== APZ42_034075, Vesicle-fusing ATPase, Daphnia magna [A0A164KGP3] ==

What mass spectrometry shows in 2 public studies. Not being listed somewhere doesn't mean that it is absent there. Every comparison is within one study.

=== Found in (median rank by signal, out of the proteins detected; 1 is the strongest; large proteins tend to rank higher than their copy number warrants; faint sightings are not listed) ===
  whole organism; no. 95 of 2300 (1 study)
  gut; no. 340 of 5000 (1 study)
  whole body; no. 330 of 4400 (1 study)